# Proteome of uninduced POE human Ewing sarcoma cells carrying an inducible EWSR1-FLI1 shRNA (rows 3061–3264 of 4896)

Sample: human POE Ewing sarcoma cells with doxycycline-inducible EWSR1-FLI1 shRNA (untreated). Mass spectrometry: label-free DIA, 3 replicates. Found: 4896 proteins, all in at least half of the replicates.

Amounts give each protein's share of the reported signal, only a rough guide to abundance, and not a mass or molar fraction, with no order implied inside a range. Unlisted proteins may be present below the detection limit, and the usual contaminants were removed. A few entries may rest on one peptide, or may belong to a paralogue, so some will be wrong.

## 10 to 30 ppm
ABLIM1
ACTN2
ADO
AFF4
AGPAT1
AK6
ANKRD52
AP1S1
ARAP1
ARFGAP3
ARL6IP1
ASL
ASMTL
ATP6V0A2
AUP1
BCKDHA
BCKDHB
BLM
BRAP
BROX
C5orf24
CCDC150
CCDC88C
CD248
CDC34
CDC42BPA
CDH11
CDIPT
CHAMP1
CIAO2B
CIP2A
CLTCL1
COPS7A
CPOX
CRBN
CRELD1
CSNK1D
CSTF2
CTDP1
CUL4A
CUL7
CWC25
CYP51A1
CYTH2
DCAKD
DDX28
DDX31
DDX3Y
DERA
DHTKD1
DHX38
DHX40
DLG3
DNAJC17
DPAGT1
EFHD2
ELOVL5
ELP4
EMC2
EPPK1
ERBIN
ETFDH
EXOC2
EXOC5
FAM114A2
FBXL18
FBXO7
FKBP11
FMR1
FTSJ1
GMNN
GOLGA1
GOLPH3
GOLT1B
GSTM4
H1-0
HDAC6
HECTD4
HELLS
HMCN1
HMGCL
HPF1
IFIT5
INTS7
IPO13
IQGAP3
ITGAV
JAGN1
KCNB1
KDM2A
KIF21A
KIF4A
KRTCAP2
LAMP1
LCLAT1
LGALS3
LLPH
LMAN2L
LMO7
LONP2
LPP
MEN1
MFAP1
MIA2
MICAL3
MMRN2
MORC3
MPI
MRPL20
MRPL27
MRPL30
MRPS15
MRPS16
MRPS28
MRPS31
MRPS35
MSI2
MXRA7
NAA30
NAIP
NDUFA8
NDUFB3
NEU1
NHERF1
NT5DC2
NUP210
OSBPL11
PCBD1
PFKFB3
PHF14
PHF5A
PI4K2A
PIBF1
PLS1
POLR2G
PPP1R18
PPP2CA
PPP6R2
PRKACA
PSMG1
PTGIS
PTPN9
PYCR2
RAB23
RAB3IL1
RALB
RB1
REEP5
RELCH
RENBP
REPS1
RHOC
RIOK2
RPE65
RPS6KA1
RSL24D1
SAP30BP
SEPTIN5
SFSWAP
SH3D19
SLC25A1
SLC30A1
SLC37A4
SLC7A5
SMARCAD1
SNRPB
SNRPC
SNX17
SRC
SRD5A3
SRP19
STK3
STK39
STMN2
STRN4
SURF6
SYNRG
TARS2
TBC1D4
TCF12
TELO2
TGM2
TIMELESS
TLN2
TMA16
TMEM230
TMEM263
TNS3
TOMM20
TPBG
TRAPPC4
TRIM16
TTC27
UBE2E1
UBE2G1
UBL4A
UQCR10
UQCRQ
UTP6
VASN
VHL
VMP1
WASF1
XPO4